BioID proximity partners of ADAR1 p150 versus a GFP control in poly(I:C)-transfected human Flp-In T-REx 293 cells

ADAR1 converts adenosine to inosine in double-stranded RNA, which helps cells tell their own RNA from viral RNA. It has two isoforms: p110, mostly nuclear and nucleolar, and the longer, interferon-inducible p150, which is largely cytoplasmic. Here wild-type p150 was fused to the promiscuous biotin ligase BirA and expressed in human 293 cells, so that proteins near it become biotinylated and can be captured on streptavidin. Cells were transfected with high-molecular-weight poly(I:C), a synthetic dsRNA that mimics viral infection, and the labelled proteins were compared with those from a BirA-GFP control treated the same way.

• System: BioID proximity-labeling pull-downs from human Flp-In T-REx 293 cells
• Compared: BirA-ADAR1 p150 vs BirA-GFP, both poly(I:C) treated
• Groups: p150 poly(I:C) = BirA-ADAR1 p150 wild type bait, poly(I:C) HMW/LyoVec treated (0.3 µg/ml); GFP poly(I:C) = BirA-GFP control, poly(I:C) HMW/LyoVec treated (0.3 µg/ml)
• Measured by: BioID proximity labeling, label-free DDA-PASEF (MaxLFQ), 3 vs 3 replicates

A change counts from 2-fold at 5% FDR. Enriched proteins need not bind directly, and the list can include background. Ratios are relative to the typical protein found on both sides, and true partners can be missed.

Of 716 proteins compared, 82 were enriched.

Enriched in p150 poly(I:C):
• Double-stranded RNA-specific adenosine deaminase (ADAR) [110x, q=2e-06]
• Trinucleotide repeat-containing gene 6A protein (TNRC6A) [5.9x, q=0.0001]
• Constitutive coactivator of PPAR-gamma-like protein 1 (FAM120A) [5.6x, q=9e-05]
• Protein LSM14 homolog A (LSM14A) [5.5x, q=2e-05]
• Alpha-globin transcription factor CP2 (TFCP2) [5.4x, q=2e-05]
• YTH domain-containing family protein 2 (YTHDF2) [5.4x, q=2e-05]
• Interleukin enhancer-binding factor 3 (ILF3) [5.2x, q=0.0003]
• Double-stranded RNA-binding protein Staufen homolog 1 (STAU1) [5.2x, q=5e-05]
• Heterogeneous nuclear ribonucleoprotein Q (SYNCRIP) [5x, q=2e-05]
• Ubiquitin-associated protein 2-like (UBAP2L) [4.7x, q=9e-05]
• Protein PRRC2A (PRRC2A) [4.6x, q=9e-05]
• Eukaryotic translation initiation factor 4E transporter (EIF4ENIF1) [4.4x, q=8e-05]
• Insulin-like growth factor 2 mRNA-binding protein 1 (IGF2BP1) [4.2x, q=7e-05]
• Ankyrin repeat and KH domain-containing protein 1 (ANKHD1) [4x, q=8e-05]
• ATP-dependent RNA helicase A (DHX9) [4x, q=0.001]
• Ubiquitin-associated protein 2 (UBAP2) [3.9x, q=9e-05]
• Ankyrin repeat domain-containing protein 17 (ANKRD17) [3.8x, q=9e-05]
• SERPINE1 mRNA-binding protein 1 (SERBP1) [3.7x, q=0.0002]
• Microtubule-associated protein RP/EB family member 1 (MAPRE1) [3.4x, q=0.0002]
• Cold shock domain-containing protein E1 (CSDE1) [3.4x, q=0.0002]
• Poly(rC)-binding protein 2 (PCBP2) [3.4x, q=0.0001]
• Caprin-1 (CAPRIN1) [3.3x, q=0.0004]
• Roquin-2 (RC3H2) [3.3x, q=0.0004]
• Clustered mitochondria protein homolog (CLUH) [3.2x, q=0.0006]
• Regulator of nonsense transcripts 1 (UPF1) [3.1x, q=0.004]
• Trinucleotide repeat-containing gene 6B protein (TNRC6B) [3.1x, q=0.0004]
• Heterogeneous nuclear ribonucleoprotein K (HNRNPK) [3.1x, q=0.0004]
• Protein PRRC2C (PRRC2C) [3.1x, q=0.0003]
• Ataxin-2-like protein (ATXN2L) [3x, q=0.0006]
• Protein PRRC2B (PRRC2B) [3x, q=0.0007]
• Zinc finger RNA-binding protein (ZFR) [2.9x, q=0.0003]
• 5'-3' exoribonuclease 1 (XRN1) [2.8x, q=0.006]
• Ataxin-2 (ATXN2) [2.8x, q=0.0002]
• GRB10-interacting GYF protein 2 (GIGYF2) [2.8x, q=0.001]
• Y-box-binding protein 1 (YBX1) [2.8x, q=0.004]
• Nascent polypeptide-associated complex subunit alpha, muscle-specific form (NACA) [2.6x, q=0.0009]
• Protein LYRIC (MTDH) [2.6x, q=0.0009]
• Heterogeneous nuclear ribonucleoproteins A2/B1 (HNRNPA2B1) [2.6x, q=0.0006]
• FMR1-interacting protein NUFIP2 (NUFIP2) [2.6x, q=0.0007]
• ATP-dependent RNA helicase DDX3X (DDX3X) [2.5x, q=0.001]
• Ras GTPase-activating protein-binding protein 1 (G3BP1) [2.5x, q=0.001]
• Partner of Y14 and mago (PYM1) [2.5x, q=0.004]
• Importin-7 (IPO7) [2.4x, q=0.0004]
• E3 ubiquitin-protein ligase ZNF598 (ZNF598) [2.4x, q=0.002]
• Segment polarity protein dishevelled homolog DVL-3 (DVL3) [2.4x, q=0.001]
• Heterogeneous nuclear ribonucleoprotein R (HNRNPR) [2.4x, q=0.001]
• BRCA1-associated protein (BRAP) [2.3x, q=0.001]
• CCR4-NOT transcription complex subunit 3 (CNOT3) [2.3x, q=0.01]
• Peroxisomal targeting signal 1 receptor (PEX5) [2.3x, q=0.005]
• Zinc finger CCCH-type antiviral protein 1 (ZC3HAV1) [2.2x, q=0.006]
• Kinectin (KTN1) [2.2x, q=0.007]
• LIM domain-containing protein 1 (LIMD1) [2.1x, q=0.0006]
• 28 kDa heat- and acid-stable phosphoprotein (PDAP1) [2.1x, q=0.005]
• Thyroid receptor-interacting protein 6 (TRIP6) [2.1x, q=0.005]
• RNA-binding protein FXR1 (FXR1) [2.1x, q=0.006]
• RNA-binding protein FUS (FUS) [2.1x, q=0.02]
• TAR DNA-binding protein 43 (TARDBP) [2x, q=0.003]
• Segment polarity protein dishevelled homolog DVL-2 (DVL2) [2x, q=0.003]
• Serine-threonine kinase receptor-associated protein (STRAP) [2x, q=0.003]
• Probable ATP-dependent RNA helicase DDX6 (DDX6) [2x, q=0.004]
• Poly(rC)-binding protein 1 (PCBP1) [2x, q=0.002]
• Serine/threonine-protein kinase RIO1 (RIOK1) [2x, q=0.001]

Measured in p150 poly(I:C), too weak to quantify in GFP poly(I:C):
• Nonsense-mediated mRNA decay factor SMG7 (SMG7) [3/3 replicates]
• RNA-binding motif, single-stranded-interacting protein 1 (RBMS1) [3/3 replicates]
• La-related protein 4B (LARP4B) [3/3 replicates]
• Double-stranded RNA-binding protein Staufen homolog 2 (STAU2) [3/3 replicates]
• YTH domain-containing family protein 3 (YTHDF3) [3/3 replicates]
• Centrosomal protein of 85 kDa (CEP85) [3/3 replicates]
• RNA-binding protein FXR2 (FXR2) [3/3 replicates]
• Roquin-1 (RC3H1) [3/3 replicates]
• RNA-binding protein MEX3A (MEX3A) [3/3 replicates]
• YTH domain-containing family protein 1 (YTHDF1) [3/3 replicates]
• Protein FAM193A (FAM193A) [3/3 replicates]
• Heterogeneous nuclear ribonucleoprotein D-like (HNRNPDL) [3/3 replicates]
• SRSF protein kinase 2 (SRPK2) [3/3 replicates]
• Protein LSM14 homolog B (LSM14B) [3/3 replicates]
• Heterogeneous nuclear ribonucleoprotein H (HNRNPH1) [3/3 replicates]
• Selenocysteine insertion sequence-binding protein 2 (SECISBP2) [3/3 replicates]
• Gamma-taxilin (TXLNG) [3/3 replicates]
• Zinc finger CCCH domain-containing protein 15 (ZC3H15) [3/3 replicates]
• Large ribosomal subunit protein uL10 (RPLP0) [3/3 replicates]
• Microtubule-associated protein RP/EB family member 2 (MAPRE2) [3/3 replicates]

The proteins enriched near p150 are mainly cytoplasmic RNA-binding factors: miRNA-silencing scaffolds (TNRC6A, TNRC6B), P-body and translational-repression proteins (LSM14A, EIF4ENIF1), m6A readers (YTHDF1, YTHDF2, YTHDF3), nonsense-mediated decay factors (UPF1, SMG7) and other dsRNA-binding proteins (STAU1, STAU2, ILF3, DHX9). The antiviral protein ZC3HAV1 is also enriched. Proximity labelling reports neighbours within roughly ten nanometres rather than direct binding, and ADAR itself mainly reflects the overexpressed bait.